Title: Proteome of human monocyte-derived mature dendritic cells 8 hours after HSV-1 infection (rows 1–235 of 3767)

Human blood monocytes were turned into mature dendritic cells in culture with GM-CSF, IL-4 and an inflammatory maturation cocktail, then infected with herpes simplex virus type 1 at a multiplicity of 2. HSV-1 carries the virion host shutoff protein vhs, which degrades host mRNAs, and the immediate-early regulator ICP27; the study links both to loss of the transcription factor STAT3. Whole-cell lysates taken 8 hours after infection were profiled by label-free mass spectrometry.

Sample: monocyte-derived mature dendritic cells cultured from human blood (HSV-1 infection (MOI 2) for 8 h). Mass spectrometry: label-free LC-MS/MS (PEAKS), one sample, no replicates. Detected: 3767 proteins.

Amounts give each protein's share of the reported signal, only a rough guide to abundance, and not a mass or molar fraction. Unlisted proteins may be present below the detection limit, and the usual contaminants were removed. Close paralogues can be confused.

1. TXN, Thioredoxin; 40000 ppm
2. EEF1A1, Elongation factor 1-alpha 1; 19000 ppm
3. GAPDH, Glyceraldehyde-3-phosphate dehydrogenase; 16000 ppm
4. TGM2, Protein-glutamine gamma-glutamyltransferase 2; 14000 ppm
5. FABP5, Fatty acid-binding protein 5; 13000 ppm
6. ENO1, Alpha-enolase; 13000 ppm
7. PFN1, Profilin-1; 12000 ppm
8. PKM, Pyruvate kinase PKM; 11000 ppm
9. S100A9, Protein S100-A9; 11000 ppm
10. S100A8, Protein S100-A8; 11000 ppm
11. CSTB, Cystatin-B; 9700 ppm
12. CFL1, Cofilin-1; 9600 ppm
13. LCP1, Plastin-2; 8800 ppm
14. FABP4, Fatty acid-binding protein, adipocyte; 8800 ppm
15. FSCN1, Fascin; 8500 ppm
16. SH3BGRL3, SH3 domain-binding glutamic acid-rich-like protein 3; 8500 ppm
17. ALDOA, Fructose-bisphosphate aldolase A; 7600 ppm
18. LGALS1, Galectin-1; 7400 ppm
19. PPIA, Peptidyl-prolyl cis-trans isomerase A; 6700 ppm
20. PGD, 6-phosphogluconate dehydrogenase, decarboxylating; 6100 ppm
21. CAP1, Adenylyl cyclase-associated protein 1; 5500 ppm
22. CALR, Calreticulin; 5000 ppm
23. HSP90AB1, Heat shock protein HSP 90-beta; 4900 ppm
24. ANXA1, Annexin A1; 4900 ppm
25. HSPA8, Heat shock cognate 71 kDa protein; 4700 ppm
26. FBP1, Fructose-1,6-bisphosphatase 1; 4700 ppm
27. ALOX15, Polyunsaturated fatty acid lipoxygenase ALOX15; 4500 ppm
28. PGK1, Phosphoglycerate kinase 1; 4500 ppm
29. TUBB, Tubulin beta chain; 4000 ppm
30. ACTR3, Actin-related protein 3; 4000 ppm
31. TKT, Transketolase; 4000 ppm
32. PDIA3, Protein disulfide-isomerase A3; 3700 ppm
33. TAGLN2, Transgelin-2; 3600 ppm
34. AHNAK, Neuroblast differentiation-associated protein AHNAK; 3600 ppm
35. GSTP1, Glutathione S-transferase P; 3600 ppm
36. COTL1, Coactosin-like protein; 3600 ppm
37. G6PD, Glucose-6-phosphate 1-dehydrogenase; 3500 ppm
38. LGALS3, Galectin-3; 3500 ppm
39. HSP90AA1, Heat shock protein HSP 90-alpha; 3400 ppm
40. DBI, Acyl-CoA-binding protein; 3400 ppm
41. MYH9, Myosin-9; 3300 ppm
42. ATP5F1B, ATP synthase F(1) complex subunit beta, mitochondrial; 3200 ppm
43. YWHAZ, 14-3-3 protein zeta/delta; 3200 ppm
44. RPS27A, Ubiquitin-ribosomal protein eS31 fusion protein; 3200 ppm
45. ANXA2, Annexin A2; 3100 ppm
46. TPI1, Triosephosphate isomerase; 3100 ppm
47. PSAP, Prosaposin; 3000 ppm
48. CALM2, Calmodulin; 3000 ppm
49. TALDO1, Transaldolase; 2900 ppm
50. WDR1, WD repeat-containing protein 1; 2900 ppm
51. FBP2, Fructose-1,6-bisphosphatase isozyme 2; 2900 ppm
52. HNRNPA2B1, Heterogeneous nuclear ribonucleoproteins A2/B1; 2900 ppm
53. HSPA5, Endoplasmic reticulum chaperone BiP; 2800 ppm
54. CLIC1, Chloride intracellular channel protein 1; 2800 ppm
55. ARHGDIB, Rho GDP-dissociation inhibitor 2; 2800 ppm
56. HSPA1B, Heat shock 70 kDa protein 1B; 2800 ppm
57. PGAM1, Phosphoglycerate mutase 1; 2800 ppm
58. PRDX1, Peroxiredoxin-1; 2700 ppm
59. FKBP1A, Peptidyl-prolyl cis-trans isomerase FKBP1A; 2700 ppm
60. YWHAQ, 14-3-3 protein theta; 2700 ppm
61. HSP90B1, Endoplasmin; 2600 ppm
62. ANXA5, Annexin A5; 2600 ppm
63. P4HB, Protein disulfide-isomerase; 2500 ppm
64. DKFZp686J1372, Epididymis luminal protein 189; 2400 ppm
65. MYL6, Myosin light polypeptide 6; 2400 ppm
66. S100A4, Protein S100-A4; 2300 ppm
67. H2BC13, Histone H2B type 1-L; 2300 ppm
68. LSP1, Lymphocyte-specific protein 1; 2300 ppm
69. PCBP1, Poly(rC)-binding protein 1; 2300 ppm
70. TPM4, Tropomyosin alpha-4 chain; 2300 ppm
71. ATP5F1A, ATP synthase F(1) complex subunit alpha, mitochondrial; 2300 ppm
72. TYMP, Thymidine phosphorylase; 2200 ppm
73. LDHA, L-lactate dehydrogenase A chain; 2200 ppm
74. EEF2, Elongation factor 2; 2100 ppm
75. S100A10, Protein S100-A10; 2100 ppm
76. HNRNPA1, Heterogeneous nuclear ribonucleoprotein A1; 2100 ppm
77. YWHAE, 14-3-3 protein epsilon; 2100 ppm
78. RIR1, Ribonucleoside-diphosphate reductase large subunit from Human herpesvirus 1; 2000 ppm
79. RPLP2, Large ribosomal subunit protein P2; 2000 ppm
80. MSN, Moesin; 2000 ppm
81. MYL12A, Myosin regulatory light chain 12A; 1900 ppm
82. ACTR2, Actin-related protein 2; 1900 ppm
83. GDI2, Rab GDP dissociation inhibitor beta; 1900 ppm
84. HLA-DRA, HLA class II histocompatibility antigen, DR alpha chain; 1800 ppm
85. GNAI2, Guanine nucleotide-binding protein G(i) subunit alpha-2; 1800 ppm
86. MDH2, Malate dehydrogenase, mitochondrial; 1800 ppm
87. SOD2, Superoxide dismutase; 1800 ppm
88. PSME1, Proteasome activator complex subunit 1; 1800 ppm
89. ANXA6, Annexin A6; 1700 ppm
90. S100A11, Protein S100-A11; 1700 ppm
91. DPYSL2, Dihydropyrimidinase-related protein 2; 1700 ppm
92. HNRNPU, Heterogeneous nuclear ribonucleoprotein U; 1700 ppm
93. LASP1, LIM and SH3 domain protein 1; 1600 ppm
94. CD44, CD44 antigen; 1600 ppm
95. TLN1, Talin-1; 1600 ppm
96. CANX, Calnexin; 1600 ppm
97. PDIA6, Protein disulfide-isomerase A6; 1600 ppm
98. ZYX, Zyxin; 1500 ppm
99. CKB, Creatine kinase B-type; 1500 ppm
100. SLC25A3, Phosphate carrier protein mitochondrial; 1500 ppm
101. HNRNPA3, Heterogeneous nuclear ribonucleoprotein A3; 1500 ppm
102. WARS1, Tryptophan--tRNA ligase, cytoplasmic; 1500 ppm
103. CLTC, Clathrin heavy chain; 1500 ppm
104. ATP6V1A, V-type proton ATPase catalytic subunit A; 1500 ppm
105. EIF5A, Eukaryotic translation initiation factor 5A-1; 1500 ppm
106. CAT, Catalase; 1500 ppm
107. RNH1, Ribonuclease inhibitor; 1400 ppm
108. ARPC4, Actin-related protein 2/3 complex subunit 4; 1400 ppm
109. F13A1, Coagulation factor XIII A chain; 1400 ppm
110. B2M, Beta-2-microglobulin; 1400 ppm
111. BLVRB, Flavin reductase (NADPH); 1400 ppm
112. ARPC5, Actin-related protein 2/3 complex subunit 5; 1400 ppm
113. VCP, Transitional endoplasmic reticulum ATPase; 1400 ppm
114. PRDX6, Peroxiredoxin-6; 1400 ppm
115. RAN, GTP-binding nuclear protein Ran; 1400 ppm
116. IDH1, Isocitrate dehydrogenase [NADP] cytoplasmic; 1400 ppm
117. YWHAB, 14-3-3 protein beta/alpha; 1400 ppm
118. PPIB, Peptidyl-prolyl cis-trans isomerase B; 1300 ppm
119. PLEK, Pleckstrin; 1300 ppm
120. GSTO1, Glutathione S-transferase omega-1; 1300 ppm
121. ARPC2, Actin-related protein 2/3 complex subunit 2; 1300 ppm
122. PARK7, Parkinson disease protein 7; 1300 ppm
123. DHX57, Putative ATP-dependent RNA helicase DHX57; 1300 ppm
124. IDO1, Indoleamine 2,3-dioxygenase 1; 1300 ppm
125. CAPZA1, F-actin-capping protein subunit alpha-1; 1300 ppm
126. BASP1, Brain acid soluble protein 1; 1300 ppm
127. GPI, Glucose-6-phosphate isomerase; 1300 ppm
128. PDXK, Pyridoxal kinase; 1300 ppm
129. HMGCS1, Hydroxymethylglutaryl-CoA synthase, cytoplasmic; 1200 ppm
130. CRIP1, Cysteine-rich protein 1; 1200 ppm
131. SERPINB1, Leukocyte elastase inhibitor; 1200 ppm
132. CUL4B, Cullin-4B; 1200 ppm
133. UBA1, Ubiquitin-like modifier-activating enzyme 1; 1200 ppm
134. HNRNPC, Heterogeneous nuclear ribonucleoproteins C1/C2; 1200 ppm
135. ALDOC, Fructose-bisphosphate aldolase C; 1200 ppm
136. ARPC1B, Actin-related protein 2/3 complex subunit 1B; 1200 ppm
137. VIM, Vimentin; 1200 ppm
138. NPM1, Nucleophosmin; 1200 ppm
139. SAMHD1, Deoxynucleoside triphosphate triphosphohydrolase SAMHD1; 1200 ppm
140. GLIPR2, Golgi-associated plant pathogenesis-related protein 1; 1100 ppm
141. YWHAG, 14-3-3 protein gamma; 1100 ppm
142. MRC1, Macrophage mannose receptor 1; 1100 ppm
143. RPSA, 40S ribosomal protein SA; 1100 ppm
144. RAB7A, Ras-related protein Rab-7a; 1100 ppm
145. PSME2, Proteasome activator complex subunit 2; 1100 ppm
146. ARHGDIA, Rho GDP-dissociation inhibitor 1; 1100 ppm
147. RPS3, Small ribosomal subunit protein uS3; 1100 ppm
148. VAT1, Synaptic vesicle membrane protein VAT-1 homolog; 1000 ppm
149. STIP1, Stress-induced-phosphoprotein 1; 1000 ppm
150. ANXA11, Annexin A11; 1000 ppm
151. SND1, Staphylococcal nuclease domain-containing protein 1; 1000 ppm
152. HNRNPD, Heterogeneous nuclear ribonucleoprotein D0; 1000 ppm
153. HMGB1, High mobility group protein B1; 1000 ppm
154. CD274, Programmed cell death 1 ligand 1; 1000 ppm
155. CORO1A, Coronin-1A; 1000 ppm
156. PEBP1, Phosphatidylethanolamine-binding protein 1; 1000 ppm
157. ASAH1, Acid ceramidase; 1000 ppm
158. GNB2, Guanine nucleotide-binding protein G(I)/G(S)/G(T) subunit beta-2; 990 ppm
159. TK, Thymidine kinase from Human herpesvirus 1; 990 ppm
160. TRAF1, TNF receptor-associated factor 1; 990 ppm
161. CAPG, Macrophage-capping protein; 980 ppm
162. CAPZB, Capping protein (Actin filament) muscle Z-line beta isoform CRA_d; 970 ppm
163. CYRIB, CYFIP-related Rac1 interactor B; 970 ppm
164. UL12, Alkaline nuclease from Human herpesvirus 1; 970 ppm
165. LDHB, L-lactate dehydrogenase B chain; 970 ppm
166. PRKCSH, Glucosidase 2 subunit beta; 960 ppm
167. ACAT2, Acetyl-CoA acetyltransferase, cytosolic; 960 ppm
168. COMT, Catechol O-methyltransferase; 950 ppm
169. ANP32A, Acidic leucine-rich nuclear phosphoprotein 32 family member A; 950 ppm
170. ANPEP, Aminopeptidase N; 950 ppm
171. SLC25A5, ADP/ATP translocase 2; 940 ppm
172. TWF2, Twinfilin-2; 940 ppm
173. H4C1, Histone H4; 940 ppm
174. RAB11B, Ras-related protein Rab-11B; 940 ppm
175. SUB1, Activated RNA polymerase II transcriptional coactivator p15; 940 ppm
176. NAA15, N-alpha-acetyltransferase 15, NatA auxiliary subunit; 930 ppm
177. SQOR, Sulfide:quinone oxidoreductase, mitochondrial; 930 ppm
178. GSR, Glutathione reductase, mitochondrial; 910 ppm
179. HADHB, Trifunctional enzyme subunit beta, mitochondrial; 910 ppm
180. CREG1, Protein CREG1; 910 ppm
181. UL49, Tegument protein VP22 from Human herpesvirus 1; 910 ppm
182. ERP29, Endoplasmic reticulum resident protein 29; 910 ppm
183. PDIA4, Protein disulfide-isomerase A4; 900 ppm
184. ATP2A3, Sarcoplasmic/endoplasmic reticulum calcium ATPase 3; 890 ppm
185. HSPD1, 60 kDa heat shock protein, mitochondrial; 890 ppm
186. CDC42, Cell division control protein 42 homolog; 880 ppm
187. PSMA5, Proteasome subunit alpha type-5; 880 ppm
188. HLA-DPA1, HLA class II histocompatibility antigen, DP alpha 1 chain; 880 ppm
189. ICAM1, Intercellular adhesion molecule 1; 870 ppm
190. RPL3, Large ribosomal subunit protein uL3; 870 ppm
191. HNRNPAB, Heterogeneous nuclear ribonucleoprotein A/B; 870 ppm
192. EEF1G, Elongation factor 1-gamma; 860 ppm
193. CTSS, Cathepsin S; 860 ppm
194. RAC2, Ras-related C3 botulinum toxin substrate 2; 850 ppm
195. LAP3, Cytosol aminopeptidase; 850 ppm
196. HLA-A, HLA class I histocompatibility antigen, A alpha chain; 850 ppm
197. NUP50, Nuclear pore complex protein Nup50; 840 ppm
198. NAMPT, Nicotinamide phosphoribosyltransferase; 830 ppm
199. ALDH2, Aldehyde dehydrogenase, mitochondrial; 830 ppm
200. PEA15, Astrocytic phosphoprotein PEA-15; 820 ppm
201. CNDP2, Cytosolic non-specific dipeptidase; 820 ppm
202. GANAB, Neutral alpha-glucosidase AB; 820 ppm
203. HADHA, Trifunctional enzyme subunit alpha, mitochondrial; 810 ppm
204. CNN2, Calponin; 810 ppm
205. AP3B1, AP-3 complex subunit beta-1; 810 ppm
206. CDC37, Hsp90 co-chaperone Cdc37; 810 ppm
207. JPT1, Jupiter microtubule associated homolog 1; 790 ppm
208. FASN, Fatty acid synthase; 780 ppm
209. ECH1, Delta(3,5)-Delta(2,4)-dienoyl-CoA isomerase, mitochondrial; 780 ppm
210. gB, Envelope glycoprotein B from Human herpesvirus 1; 770 ppm
211. RHOG, Rho-related GTP-binding protein RhoG; 770 ppm
212. PTGES3, Prostaglandin E synthase 3; 770 ppm
213. PRDX3, Thioredoxin-dependent peroxide reductase, mitochondrial; 770 ppm
214. TUBB4B, Tubulin beta-4B chain; 770 ppm
215. FERMT3, Fermitin family homolog 3; 770 ppm
216. TFRC, Transferrin receptor protein 1; 770 ppm
217. RPS8, Small ribosomal subunit protein eS8; 770 ppm
218. ACO2, Aconitate hydratase, mitochondrial; 760 ppm
219. CCT2, T-complex protein 1 subunit beta; 760 ppm
220. DBNL, Drebrin-like protein; 760 ppm
221. EIF4A1, Eukaryotic initiation factor 4A-I; 760 ppm
222. CAPN1, Calpain-1 catalytic subunit; 760 ppm
223. ATP6V1E1, V-type proton ATPase subunit E 1; 750 ppm
224. TUBB6, Tubulin beta-6 chain; 750 ppm
225. PPP1CA, Serine/threonine-protein phosphatase PP1-alpha catalytic subunit; 740 ppm
226. DLD, Dihydrolipoyl dehydrogenase, mitochondrial; 740 ppm
227. RPL11, Large ribosomal subunit protein uL5; 730 ppm
228. SET, Protein SET; 730 ppm
229. HNRNPF, Heterogeneous nuclear ribonucleoprotein F; 730 ppm
230. ACADVL, Very long-chain specific acyl-CoA dehydrogenase, mitochondrial; 730 ppm
231. SQSTM1, Sequestosome-1; 730 ppm
232. OSTF1, Osteoclast-stimulating factor 1; 720 ppm
233. KPNB1, Importin subunit beta-1; 720 ppm
234. CORO1C, Coronin-1C; 720 ppm
235. RPL10A, Large ribosomal subunit protein uL1; 720 ppm

At this early time point the most abundant proteins are still host housekeeping and cytoskeletal proteins, with glycolytic enzymes, thioredoxin and dendritic cell markers such as fascin near the top. Viral proteins make up only a small minority of identifications.